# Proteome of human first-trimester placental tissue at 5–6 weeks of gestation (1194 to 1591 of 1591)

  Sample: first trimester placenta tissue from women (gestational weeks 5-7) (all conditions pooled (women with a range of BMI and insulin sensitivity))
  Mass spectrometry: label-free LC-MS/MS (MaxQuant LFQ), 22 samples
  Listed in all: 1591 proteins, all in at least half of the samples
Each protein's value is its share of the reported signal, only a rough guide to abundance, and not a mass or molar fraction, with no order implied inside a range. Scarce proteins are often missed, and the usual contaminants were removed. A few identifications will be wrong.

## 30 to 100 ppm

| gene | accession | description |
| --- | --- | --- |
| ACADSB | P45954 | Short/branched chain specific acyl-CoA dehydrogenase, mitochondrial |
| ACOT7 | O00154 | Cytosolic acyl coenzyme A thioester hydrolase |
| ADPRS | Q9NX46 | ADP-ribosylhydrolase ARH3 |
| AGR2 | O95994 | Anterior gradient protein 2 homolog |
| AIMP2 | Q13155 | Aminoacyl tRNA synthase complex-interacting multifunctional protein 2 |
| APMAP | Q9HDC9 | Adipocyte plasma membrane-associated protein |
| APOA2 | P02652 | Apolipoprotein A-II |
| APOB | P04114 | Apolipoprotein B-100 |
| APOH | P02749 | Beta-2-glycoprotein 1 |
| APP | P05067 | Amyloid-beta precursor protein |
| ARF5 | P84085 | ADP-ribosylation factor 5 |
| ARPC5L | Q9BPX5 | Actin-related protein 2/3 complex subunit 5-like protein |
| ASPH | Q12797 | Aspartyl/asparaginyl beta-hydroxylase |
| ATP6V1H | Q9UI12 | V-type proton ATPase subunit H |
| AZGP1 | P25311 | Zinc-alpha-2-glycoprotein |
| BLMH | Q13867 | Bleomycin hydrolase |
| BUB3 | O43684 | Mitotic checkpoint protein BUB3 |
| C9 | P02748 | Complement component C9 |
| CARS1 | P49589 | Cysteine--tRNA ligase, cytoplasmic |
| CAVIN1 | Q6NZI2 | Caveolae-associated protein 1 |
| CDH5 | P33151 | Cadherin-5 |
| CDK1 | P06493 | Cyclin-dependent kinase 1 |
| CHD4/CHD5 | Q14839 | Chromodomain-helicase-DNA-binding protein 4 |
| CIAPIN1 | Q6FI81 | Anamorsin |
| CLINT1 | Q14677 | Clathrin interactor 1 |
| COL4A2 | P08572 | Collagen alpha-2(IV) chain |
| COPS8 | Q99627 | COP9 signalosome complex subunit 8 |
| CORO7 | P57737 | Coronin-7 |
| CPVL | Q9H3G5 | Probable serine carboxypeptidase CPVL |
| CSDE1 | O75534 | Cold shock domain-containing protein E1 |
| CSNK2B | P67870 | Casein kinase II subunit beta |
| CSPG4 | Q6UVK1 | Chondroitin sulfate proteoglycan 4 |
| CST3 | P01034 | Cystatin-C |
| CTBP1 | Q13363 | C-terminal-binding protein 1 |
| CUL1 | Q13616 | Cullin-1 |
| CUL4A | Q13619 | Cullin-4A |
| CYC1 | P08574 | Cytochrome c1, heme protein, mitochondrial |
| CYRIA | Q9H0Q0 | CYFIP-related Rac1 interactor A |
| DBNL | Q9UJU6 | Drebrin-like protein |
| DDI2 | Q5TDH0 | Protein DDI1 homolog 2 |
| DDX19A/DDX19B | Q9NUU7 | ATP-dependent RNA helicase DDX19A |
| DDX21 | Q9NR30 | Nucleolar RNA helicase 2 |
| DDX46 | Q7L014 | Probable ATP-dependent RNA helicase DDX46 |
| DENR | O43583 | Density-regulated protein |
| DIP2B | Q9P265 | Disco-interacting protein 2 homolog B |
| DIS3 | Q9Y2L1 | Exosome complex exonuclease RRP44 |
| DLG1 | Q12959 | Disks large homolog 1 |
| DNAJC7 | Q99615 | DnaJ homolog subfamily C member 7 |
| DSC2 | Q02487 | Desmocollin-2 |
| DUT | P33316 | Deoxyuridine 5'-triphosphate nucleotidohydrolase, mitochondrial |
| DYNC1LI2 | O43237 | Cytoplasmic dynein 1 light intermediate chain 2 |
| ECPAS | Q5VYK3 | Proteasome adapter and scaffold protein ECM29 |
| EPB41L3 | Q9Y2J2 | Band 4.1-like protein 3 |
| FBLN2 | P98095 | Fibulin-2 |
| FEN1 | P39748 | Flap endonuclease 1 |
| FGG | P02679 | Fibrinogen gamma chain |
| FLII | Q13045 | Protein flightless-1 homolog |
| FNTA | P49354 | Protein farnesyltransferase/geranylgeranyltransferase type-1 subunit alpha |
| FSTL3 | O95633 | Follistatin-related protein 3 |
| GALM | Q96C23 | Galactose mutarotase |
| GBA1 | P04062 | Lysosomal acid glucosylceramidase |
| GET3 | O43681 | ATPase GET3 |
| GFUS | Q13630 | GDP-L-fucose synthase |
| GLB1 | P16278 | Beta-galactosidase |
| GMPPA | Q96IJ6 | Mannose-1-phosphate guanylyltransferase regulatory subunit alpha |
| GNG12 | Q9UBI6 | Guanine nucleotide-binding protein G(I)/G(S)/G(O) subunit gamma-12 |
| GNL1 | P36915 | Guanine nucleotide-binding protein-like 1 |
| GOLGA3 | Q08378 | Golgin subfamily A member 3 |
| GRN | P28799 | Progranulin |
| HDAC2 | Q92769 | Histone deacetylase 2 |
| HIBCH | Q6NVY1 | 3-hydroxyisobutyryl-CoA hydrolase, mitochondrial |
| HMGCS1 | Q01581 | Hydroxymethylglutaryl-CoA synthase, cytoplasmic |
| HMOX1 | P09601 | Heme oxygenase 1 |
| HNMT | P50135 | Histamine N-methyltransferase |
| HP1BP3 | Q5SSJ5 | Heterochromatin protein 1-binding protein 3 |
| HSPA13 | P48723 | Heat shock 70 kDa protein 13 |
| IBA57 | Q5T440 | Iron-sulfur cluster assembly factor IBA57, mitochondrial |
| IGF2R | P11717 | Cation-independent mannose-6-phosphate receptor |
| IQGAP2 | Q13576 | Ras GTPase-activating-like protein IQGAP2 |
| ISOC1 | Q96CN7 | Isochorismatase domain-containing protein 1 |
| ITGA5 | P08648 | Integrin alpha-5 |
| ITGA6 | P23229 | Integrin alpha-6 |
| ITGB4 | P16144 | Integrin beta-4 |
| ITIH2 | P19823 | Inter-alpha-trypsin inhibitor heavy chain H2 |
| JPT1 | Q9UK76 | Jupiter microtubule associated homolog 1 |
| KLC1 | Q07866 | Kinesin light chain 1 |
| KPNA6/KPNA5 | O60684 | Importin subunit alpha-7 |
| LANCL2 | Q9NS86 | LanC-like protein 2 |
| LMCD1 | Q9NZU5 | LIM and cysteine-rich domains protein 1 |
| MACROH2A1 | O75367 | Core histone macro-H2A.1 |
| MAN2B1 | O00754 | Lysosomal alpha-mannosidase |
| MAPK14 | Q16539 | Mitogen-activated protein kinase 14 |
| MAT2B | Q9NZL9 | Methionine adenosyltransferase 2 subunit beta |
| MAVS | Q7Z434 | Mitochondrial antiviral-signaling protein |
| MCM4 | P33991 | DNA replication licensing factor MCM4 |
| MME | P08473 | Neprilysin |
| MMP2 | P08253 | 72 kDa type IV collagenase |
| MMUT | P22033 | Methylmalonyl-CoA mutase, mitochondrial |
| MOGS | Q13724 | Mannosyl-oligosaccharide glucosidase |
| MOV10 | Q9HCE1 | Helicase MOV-10 |
| MTHFD1L | Q6UB35 | Monofunctional C1-tetrahydrofolate synthase, mitochondrial |
| MTREX | P42285 | Exosome RNA helicase MTR4 |
| NAA10 | P41227 | N-alpha-acetyltransferase 10 |
| NAA15 | Q9BXJ9 | N-alpha-acetyltransferase 15, NatA auxiliary subunit |
| NAE1 | Q13564 | NEDD8-activating enzyme E1 regulatory subunit |
| NAMPT | P43490 | Nicotinamide phosphoribosyltransferase |
| NDUFV1 | P49821 | NADH dehydrogenase [ubiquinone] flavoprotein 1, mitochondrial |
| NEK9 | Q8TD19 | Serine/threonine-protein kinase Nek9 |
| NIT2 | Q9NQR4 | Omega-amidase NIT2 |
| NOS3 | P29474 | Nitric oxide synthase 3 |
| NUDT4/NUDT4B | Q9NZJ9 | Diphosphoinositol polyphosphate phosphohydrolase 2 |
| OPA1 | O60313 | Dynamin-like GTPase OPA1, mitochondrial |
| OXSR1 | O95747 | Serine/threonine-protein kinase OSR1 |
| PACSIN3 | Q9UKS6 | Protein kinase C and casein kinase substrate in neurons protein 3 |
| PCOLCE | Q15113 | Procollagen C-endopeptidase enhancer 1 |
| PDAP1 | Q13442 | 28 kDa heat- and acid-stable phosphoprotein |
| PDE12 | Q6L8Q7 | 2',5'-phosphodiesterase 12 |
| PDPR | Q8NCN5 | Pyruvate dehydrogenase phosphatase regulatory subunit, mitochondrial |
| PFDN5 | Q99471 | Prefoldin subunit 5 |
| PGP | A6NDG6 | Glycerol-3-phosphate phosphatase |
| PKP3 | Q9Y446 | Plakophilin-3 |
| PLBD1 | Q6P4A8 | Phospholipase B-like 1 |
| PLD3 | Q8IV08 | 5'-3' exonuclease PLD3 |
| PLG | P00747 | Plasminogen |
| POLR2H | P52434 | DNA-directed RNA polymerases I, II, and III subunit RPABC3 |
| PPM1F | P49593 | Protein phosphatase 1F |
| PPP1R7 | Q15435 | Protein phosphatase 1 regulatory subunit 7 |
| PPP2R2A | P63151 | Serine/threonine-protein phosphatase 2A 55 kDa regulatory subunit B alpha isoform |
| PPP4R2 | Q9NY27 | Serine/threonine-protein phosphatase 4 regulatory subunit 2 |
| PRPS1 | P60891 | Ribose-phosphate pyrophosphokinase 1 |
| PTGR1 | Q14914 | Prostaglandin reductase 1 |
| PTPN11 | Q06124 | Tyrosine-protein phosphatase non-receptor type 11 |
| RAB10 | P61026 | Ras-related protein Rab-10 |
| RAB4B | P61018 | Ras-related protein Rab-4B |
| RBP1 | P09455 | Retinol-binding protein 1 |
| RDH13 | Q8NBN7 | Retinol dehydrogenase 13 |
| REXO2 | Q9Y3B8 | Oligoribonuclease, mitochondrial |
| RMDN1 | Q96DB5 | Regulator of microtubule dynamics protein 1 |
| ROCK2 | O75116 | Rho-associated protein kinase 2 |
| RPL37A/RPL37AP8 | P61513 | Large ribosomal subunit protein eL43 |
| RSL1D1 | O76021 | Ribosomal L1 domain-containing protein 1 |
| SCRN1 | Q12765 | Secernin-1 |
| SEC13 | P55735 | Protein SEC13 homolog |
| SEC61A1/SEC61A2 | P61619 | Protein transport protein Sec61 subunit alpha isoform 1 |
| SEMA7A | O75326 | Semaphorin-7A |
| SEPTIN8 | Q92599 | Septin-8 |
| SETD3 | Q86TU7 | Actin-histidine N-methyltransferase |
| SF1 | Q15637 | Splicing factor 1 |
| SF3B2 | Q13435 | Splicing factor 3B subunit 2 |
| SIL1 | Q9H173 | Nucleotide exchange factor SIL1 |
| SKIC3 | Q6PGP7 | Superkiller complex protein 3 |
| SLC16A3 | O15427 | Monocarboxylate transporter 4 |
| SLC4A1 | P02730 | Band 3 anion transport protein |
| SNRPB2 | P08579 | U2 small nuclear ribonucleoprotein B'' |
| SNX1 | Q13596 | Sorting nexin-1 |
| SPAG9 | O60271 | C-Jun-amino-terminal kinase-interacting protein 4 |
| SPARC | P09486 | SPARC |
| SPG21 | Q9NZD8 | Maspardin |
| SRSF4 | Q08170 | Serine/arginine-rich splicing factor 4 |
| STAU1 | O95793 | Double-stranded RNA-binding protein Staufen homolog 1 |
| STOM | P27105 | Stomatin |
| STOML2 | Q9UJZ1 | Stomatin-like protein 2, mitochondrial |
| STX12 | Q86Y82 | Syntaxin-12 |
| TACC2 | O95359 | Transforming acidic coiled-coil-containing protein 2 |
| TES | Q9UGI8 | Testin |
| TGOLN2 | O43493 | Trans-Golgi network integral membrane protein 2 |
| TJP2 | Q9UDY2 | Tight junction protein 2 |
| TKFC | Q3LXA3 | Triokinase/FMN cyclase |
| TLE3 | Q04726 | Transducin-like enhancer protein 3 |
| TM9SF2 | Q99805 | Transmembrane 9 superfamily member 2 |
| TOMM34 | Q15785 | Mitochondrial import receptor subunit TOM34 |
| TP53BP1 | Q12888 | TP53-binding protein 1 |
| TRIM25 | Q14258 | E3 ubiquitin/ISG15 ligase TRIM25 |
| TXNDC17 | Q9BRA2 | Thioredoxin domain-containing protein 17 |
| UBA6 | A0AVT1 | Ubiquitin-like modifier-activating enzyme 6 |
| UBQLN1 | Q9UMX0 | Ubiquilin-1 |
| UPF1 | Q92900 | Regulator of nonsense transcripts 1 |
| USP15 | Q9Y4E8 | Ubiquitin carboxyl-terminal hydrolase 15 |
| VPS28 | Q9UK41 | Vacuolar protein sorting-associated protein 28 homolog |
| VPS36 | Q86VN1 | Vacuolar protein-sorting-associated protein 36 |
| VPS4B | O75351 | Vacuolar protein sorting-associated protein 4B |

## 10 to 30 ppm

| symbol | accession | description |
| --- | --- | --- |
| ACP2 | P11117 | Lysosomal acid phosphatase |
| ACSL4 | O60488 | Long-chain-fatty-acid--CoA ligase 4 |
| ACTL6A | O96019 | Actin-like protein 6A |
| ADAM10 | O14672 | Disintegrin and metalloproteinase domain-containing protein 10 |
| ADAR | P55265 | Double-stranded RNA-specific adenosine deaminase |
| ADD3 | Q9UEY8 | Gamma-adducin |
| ADPGK | Q9BRR6 | ADP-dependent glucokinase |
| AFM | P43652 | Afamin |
| AGT | P01019 | Angiotensinogen |
| AMBP | P02760 | Protein AMBP |
| ANKFY1 | Q9P2R3 | Rabankyrin-5 |
| APOA4 | P06727 | Apolipoprotein A-IV |
| APOE | P02649 | Apolipoprotein E |
| APPL1 | Q9UKG1 | DCC-interacting protein 13-alpha |
| ASMTL | O95671 | Probable bifunctional dTTP/UTP pyrophosphatase/methyltransferase protein |
| ATG3 | Q9NT62 | Ubiquitin-like-conjugating enzyme ATG3 |
| ATG7 | O95352 | Ubiquitin-like modifier-activating enzyme ATG7 |
| ATP1B3 | P54709 | Sodium/potassium-transporting ATPase subunit beta-3 |
| ATP2B4 | P23634 | Plasma membrane calcium-transporting ATPase 4 |
| ATP6V0A1 | Q93050 | V-type proton ATPase 116 kDa subunit a 1 |
| BAG6 | P46379 | Large proline-rich protein BAG6 |
| BLVRA | P53004 | Biliverdin reductase A |
| BPNT1 | O95861 | 3'(2'),5'-bisphosphate nucleotidase 1 |
| CAB39 | Q9Y376 | Calcium-binding protein 39 |
| CAPN6 | Q9Y6Q1 | Calpain-6 |
| CCDC124 | Q96CT7 | Coiled-coil domain-containing protein 124 |
| CCS | O14618 | Copper chaperone for superoxide dismutase |
| CD163 | Q86VB7 | Scavenger receptor cysteine-rich type 1 protein M130 |
| CDV3 | Q9UKY7 | Protein CDV3 homolog |
| CEP85 | Q6P2H3 | Centrosomal protein of 85 kDa |
| CFAP20 | Q9Y6A4 | Cilia- and flagella-associated protein 20 |
| CFH | P08603 | Complement factor H |
| CHORDC1 | Q9UHD1 | Cysteine and histidine-rich domain-containing protein 1 |
| CKAP5 | Q14008 | Cytoskeleton-associated protein 5 |
| CLPB | Q9H078 | Mitochondrial disaggregase |
| COA6 | Q5JTJ3 | Cytochrome c oxidase assembly factor 6 homolog |
| COBLL1 | Q53SF7 | Cordon-bleu protein-like 1 |
| COPG2 | Q9UBF2 | Coatomer subunit gamma-2 |
| CPNE3 | O75131 | Copine-3 |
| CRLF3 | Q8IUI8 | Cytokine receptor-like factor 3 |
| CRTAP | O75718 | Cartilage-associated protein |
| CTPS1 | P17812 | CTP synthase 1 |
| DBN1 | Q16643 | Drebrin |
| DERA | Q9Y315 | Deoxyribose-phosphate aldolase |
| DHTKD1 | Q96HY7 | 2-oxoadipate dehydrogenase complex component E1 |
| DNAJC10 | Q8IXB1 | DnaJ homolog subfamily C member 10 |
| DNASE2 | O00115 | Deoxyribonuclease-2-alpha |
| ECHDC3 | Q96DC8 | Enoyl-CoA hydratase domain-containing protein 3, mitochondrial |
| EEF1E1 | O43324 | Eukaryotic translation elongation factor 1 epsilon-1 |
| EPS15 | P42566 | Epidermal growth factor receptor substrate 15 |
| ESYT1 | Q9BSJ8 | Extended synaptotagmin-1 |
| ESYT2 | A0FGR8 | Extended synaptotagmin-2 |
| EXOC4 | Q96A65 | Exocyst complex component 4 |
| F11R | Q9Y624 | Junctional adhesion molecule A |
| FAH | P16930 | Fumarylacetoacetase |
| FAM120A | Q9NZB2 | Constitutive coactivator of PPAR-gamma-like protein 1 |
| FBN2 | P35556 | Fibrillin-2 |
| FBXO22 | Q8NEZ5 | F-box only protein 22 |
| FERMT3 | Q86UX7 | Fermitin family homolog 3 |
| FHL2 | Q14192 | Four and a half LIM domains protein 2 |
| FKBP8 | Q14318 | Peptidyl-prolyl cis-trans isomerase FKBP8 |
| FTO | Q9C0B1 | Alpha-ketoglutarate-dependent dioxygenase FTO |
| FUCA2 | Q9BTY2 | Plasma alpha-L-fucosidase |
| GALK1 | P51570 | Galactokinase |
| GAPVD1 | Q14C86 | GTPase-activating protein and VPS9 domain-containing protein 1 |
| GCC2 | Q8IWJ2 | GRIP and coiled-coil domain-containing protein 2 |
| GFM1 | Q96RP9 | Elongation factor G, mitochondrial |
| GNA13 | Q14344 | Guanine nucleotide-binding protein subunit alpha-13 |
| GNAS | Q5JWF2 | Guanine nucleotide-binding protein G(s) subunit alpha isoforms XLas |
| GNPNAT1 | Q96EK6 | Glucosamine 6-phosphate N-acetyltransferase |
| GOLGA2 | Q08379 | Golgin subfamily A member 2 |
| GOLGA4 | Q13439 | Golgin subfamily A member 4 |
| GPX3 | P22352 | Glutathione peroxidase 3 |
| HDHD5 | Q9BXW7 | Haloacid dehalogenase-like hydrolase domain-containing 5 |
| HERC4 | Q5GLZ8 | Probable E3 ubiquitin-protein ligase HERC4 |
| HIF1AN | Q9NWT6 | Hypoxia-inducible factor 1-alpha inhibitor |
| HMOX2 | P30519 | Heme oxygenase 2 |
| HTRA2 | O43464 | Serine protease HTRA2, mitochondrial |
| HTRA4 | P83105 | Serine protease HTRA4 |
| IDE | P14735 | Insulin-degrading enzyme |
| IDI1 | Q13907 | Isopentenyl-diphosphate Delta-isomerase 1 |
| IFI16 | Q16666 | Gamma-interferon-inducible protein 16 |
| IGF2BP1 | Q9NZI8 | Insulin-like growth factor 2 mRNA-binding protein 1 |
| IMMT | Q16891 | MICOS complex subunit MIC60 |
| IMPA1 | P29218 | Inositol monophosphatase 1 |
| IPO9 | Q96P70 | Importin-9 |
| IRGQ | Q8WZA9 | Immunity-related GTPase family Q protein |
| ITGB3 | P05106 | Integrin beta-3 |
| ITIH1 | P19827 | Inter-alpha-trypsin inhibitor heavy chain H1 |
| ITIH4 | Q14624 | Inter-alpha-trypsin inhibitor heavy chain H4 |
| IWS1 | Q96ST2 | Protein IWS1 homolog |
| KANK2 | Q63ZY3 | KN motif and ankyrin repeat domain-containing protein 2 |
| KDM1A | O60341 | Lysine-specific histone demethylase 1A |
| KMO | O15229 | Kynurenine 3-monooxygenase |
| LAMA2 | P24043 | Laminin subunit alpha-2 |
| LMO7 | Q8WWI1 | LIM domain only protein 7 |
| LPP | Q93052 | Lipoma-preferred partner |
| LRBA | P50851 | Lipopolysaccharide-responsive and beige-like anchor protein |
| LUC7L2 | Q9Y383 | Putative RNA-binding protein Luc7-like 2 |
| MACROD1 | Q9BQ69 | ADP-ribose glycohydrolase MACROD1 |
| MAGED2 | Q9UNF1 | Melanoma-associated antigen D2 |
| MCAM | P43121 | Cell surface glycoprotein MUC18 |
| MCCC1 | Q96RQ3 | Methylcrotonoyl-CoA carboxylase subunit alpha, mitochondrial |
| MIA3 | Q5JRA6 | Transport and Golgi organization protein 1 homolog |
| MRC1 | P22897 | Macrophage mannose receptor 1 |
| MRC2 | Q9UBG0 | C-type mannose receptor 2 |
| MRE11 | P49959 | Double-strand break repair protein MRE11 |
| MSI2 | Q96DH6 | RNA-binding protein Musashi homolog 2 |
| MVD | P53602 | Diphosphomevalonate decarboxylase |
| NAA25 | Q14CX7 | N-alpha-acetyltransferase 25, NatB auxiliary subunit |
| NADK2 | Q4G0N4 | NAD kinase 2, mitochondrial |
| NAGLU | P54802 | Alpha-N-acetylglucosaminidase |
| NCKAP1 | Q9Y2A7 | Nck-associated protein 1 |
| NDUFS3 | O75489 | NADH dehydrogenase [ubiquinone] iron-sulfur protein 3, mitochondrial |
| NECTIN4 | Q96NY8 | Nectin-4 |
| NFKB1 | P19838 | Nuclear factor NF-kappa-B p105 subunit |
| NIT1 | Q86X76 | Deaminated glutathione amidase |
| NRBP1 | Q9UHY1 | Nuclear receptor-binding protein |
| NT5DC3 | Q86UY8 | 5'-nucleotidase domain-containing protein 3 |
| NUCKS1 | Q9H1E3 | Nuclear ubiquitous casein and cyclin-dependent kinase substrate 1 |
| NUDCD1 | Q96RS6 | NudC domain-containing protein 1 |
| NUP214 | P35658 | Nuclear pore complex protein Nup214 |
| NUP93 | Q8N1F7 | Nuclear pore complex protein Nup93 |
| OAT | P04181 | Ornithine aminotransferase, mitochondrial |
| OSGEP | Q9NPF4 | tRNA N6-adenosine threonylcarbamoyltransferase |
| PAK1 | Q13153 | Serine/threonine-protein kinase PAK 1 |
| PALLD | Q8WX93 | Palladin |
| PAXX | Q9BUH6 | Protein PAXX |
| PBDC1 | Q9BVG4 | Protein PBDC1 |
| PCYOX1 | Q9UHG3 | Prenylcysteine oxidase 1 |
| PDHX | O00330 | Pyruvate dehydrogenase protein X component, mitochondrial |
| PDLIM2 | Q96JY6 | PDZ and LIM domain protein 2 |
| PDS5A | Q29RF7 | Sister chromatid cohesion protein PDS5 homolog A |
| PEF1 | Q9UBV8 | Peflin |
| PKP2 | Q99959 | Plakophilin-2 |
| PNPT1 | Q8TCS8 | Polyribonucleotide nucleotidyltransferase 1, mitochondrial |
| POFUT1 | Q9H488 | GDP-fucose protein O-fucosyltransferase 1 |
| PPME1 | Q9Y570 | Protein phosphatase methylesterase 1 |
| PPP4R1 | Q8TF05 | Serine/threonine-protein phosphatase 4 regulatory subunit 1 |
| PSMD9 | O00233 | 26S proteasome non-ATPase regulatory subunit 9 |
| PSPC1 | Q8WXF1 | Paraspeckle component 1 |
| PTPN23 | Q9H3S7 | Tyrosine-protein phosphatase non-receptor type 23 |
| PXDN | Q92626 | Peroxidasin homolog |
| RAD50 | Q92878 | DNA repair protein RAD50 |
| RAI14 | Q9P0K7 | Ankycorbin |
| RANBP3 | Q9H6Z4 | Ran-binding protein 3 |
| RBM4/RBM4B | Q9BWF3 | RNA-binding protein 4 |
| RBPMS | Q93062 | RNA-binding protein with multiple splicing |
| RMDN3 | Q96TC7 | Regulator of microtubule dynamics protein 3 |
| RRM2 | P31350 | Ribonucleoside-diphosphate reductase subunit M2 |
| RTCA | O00442 | RNA 3'-terminal phosphate cyclase |
| SAMHD1 | Q9Y3Z3 | Deoxynucleoside triphosphate triphosphohydrolase SAMHD1 |
| SDF2 | Q99470 | Stromal cell-derived factor 2 |
| SEPHS1 | P49903 | Selenide, water dikinase 1 |
| SERPINA6 | P08185 | Corticosteroid-binding globulin |
| SFXN1 | Q9H9B4 | Sideroflexin-1 |
| SFXN3 | Q9BWM7 | Sideroflexin-3 |
| SHMT1 | P34896 | Serine hydroxymethyltransferase, cytosolic |
| SKIC2 | Q15477 | Superkiller complex protein 2 |
| SLC25A13 | Q9UJS0 | Electrogenic aspartate/glutamate antiporter SLC25A13, mitochondrial |
| SLC38A10 | Q9HBR0 | Solute carrier family 38 member 10 |
| SMARCA5 | O60264 | SWI/SNF-related matrix-associated actin-dependent regulator of chromatin subfamily A member 5 |
| SMC4 | Q9NTJ3 | Structural maintenance of chromosomes protein 4 |
| SMCHD1 | A6NHR9 | Structural maintenance of chromosomes flexible hinge domain-containing protein 1 |
| SORT1 | Q99523 | Sortilin |
| SPTA1 | P02549 | Spectrin alpha chain, erythrocytic 1 |
| SPTB | P11277 | Spectrin beta chain, erythrocytic |
| SRPRA | P08240 | Signal recognition particle receptor subunit alpha |
| SRPRB | Q9Y5M8 | Signal recognition particle receptor subunit beta |
| STAT3 | P40763 | Signal transducer and activator of transcription 3 |
| SUMF1 | Q8NBK3 | Formylglycine-generating enzyme |
| TBL1XR1 | Q9BZK7 | F-box-like/WD repeat-containing protein TBL1XR1 |
| TCOF1 | Q13428 | Treacle protein |
| TFAM | Q00059 | Transcription factor A, mitochondrial |
| TGFBI | Q15582 | Transforming growth factor-beta-induced protein ig-h3 |
| TIAL1 | Q01085 | Nucleolysin TIAR |
| TIMP2 | P16035 | Metalloproteinase inhibitor 2 |
| TMF1 | P82094 | TATA element modulatory factor |
| TNKS1BP1 | Q9C0C2 | 182 kDa tankyrase-1-binding protein |
| TNS3 | Q68CZ2 | Tensin-3 |
| TOMM70 | O94826 | Mitochondrial import receptor subunit TOM70 |
| TOP1 | P11387 | DNA topoisomerase 1 |
| TRMT10C | Q7L0Y3 | tRNA methyltransferase 10 homolog C |
| TSG101 | Q99816 | Tumor susceptibility gene 101 protein |
| TTC38 | Q5R3I4 | Tetratricopeptide repeat protein 38 |
| U2AF1 | Q01081 | Splicing factor U2AF 35 kDa subunit |
| UBE2O | Q9C0C9 | (E3-independent) E2 ubiquitin-conjugating enzyme |
| UBR4 | Q5T4S7 | E3 ubiquitin-protein ligase UBR4 |
| UBXN1 | Q04323 | UBX domain-containing protein 1 |
| USP10 | Q14694 | Ubiquitin carboxyl-terminal hydrolase 10 |
| USP39 | Q53GS9 | Ubiquitin carboxyl-terminal hydrolase 39 |
| USP47 | Q96K76 | Ubiquitin carboxyl-terminal hydrolase 47 |
| UTRN | P46939 | Utrophin |
| VAMP3 | Q15836 | Vesicle-associated membrane protein 3 |
| VPS13C | Q709C8 | Intermembrane lipid transfer protein VPS13C |
| WDR77 | Q9BQA1 | Methylosome protein WDR77 |
| XPO5 | Q9HAV4 | Exportin-5 |
| ZPR1 | O75312 | Zinc finger protein ZPR1 |

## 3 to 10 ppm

| gene | protein id | protein |
| --- | --- | --- |
| ALDH1A1 | P00352 | Aldehyde dehydrogenase 1A1 |
| BOD1L1 | Q8NFC6 | Biorientation of chromosomes in cell division protein 1-like 1 |
| CDC5L | Q99459 | Cell division cycle 5-like protein |
| DDRGK1 | Q96HY6 | DDRGK domain-containing protein 1 |
| DHX36 | Q9H2U1 | ATP-dependent DNA/RNA helicase DHX36 |
| DICER1 | Q9UPY3 | Endoribonuclease Dicer |
| HOOK3 | Q86VS8 | Protein Hook homolog 3 |
| HTATSF1 | O43719 | 17S U2 SnRNP complex component HTATSF1 |
| IGFBP7 | Q16270 | Insulin-like growth factor-binding protein 7 |
| KIF2A | O00139 | Kinesin-like protein KIF2A |
| LAMB2 | P55268 | Laminin subunit beta-2 |
| MPI | P34949 | Mannose-6-phosphate isomerase |
| NELFB | Q8WX92 | Negative elongation factor B |
| OAS3 | Q9Y6K5 | 2'-5'-oligoadenylate synthase 3 |
| PAF1 | Q8N7H5 | RNA polymerase II-associated factor 1 homolog |
| PTPN12 | Q05209 | Tyrosine-protein phosphatase non-receptor type 12 |
| SIGLEC6 | O43699 | Sialic acid-binding Ig-like lectin 6 |
| TCEAL4 | Q96EI5 | Transcription elongation factor A protein-like 4 |
| UBE4A | Q14139 | Ubiquitin conjugation factor E4 A |